## Salmo salar DDAH2, dimethylargininase

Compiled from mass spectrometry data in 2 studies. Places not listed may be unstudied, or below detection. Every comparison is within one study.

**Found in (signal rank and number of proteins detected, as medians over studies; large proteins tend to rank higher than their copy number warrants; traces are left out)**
  telencephalon; no. 1500 of 9700 (1 study)
  pituitary gland; no. 1500 of 9400 (1 study)
  skin mucus; no. 590 of 860 (1 study)
  optic tectum; no. 2200 of 9400 (1 study)
  cerebellum; no. 2500 of 9300 (1 study)
  medulla oblongata; no. 3900 of 9100 (1 study)